Pseudomonas aeruginosa ldcA – Lysine decarboxylase LdcA

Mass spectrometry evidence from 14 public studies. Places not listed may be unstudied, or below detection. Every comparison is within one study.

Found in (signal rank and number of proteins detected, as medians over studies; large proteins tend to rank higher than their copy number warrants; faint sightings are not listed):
- cultured cells (Pseudomonas aeruginosa with Pseudomonas phage WCHPA-P1) | rank 600 of 3400 (1 study)
- cultured cells | rank 660 of 2800 (12 studies, middle half 520 to 1100)
- cultured cells (Pseudomonas aeruginosa with Pseudomonas phage phiKZ) | rank 1400 of 3000 (2 studies)
- intracellular in epithelial cells (Pseudomonas aeruginosa with Homo sapiens) | rank 2500 of 4200 (1 study)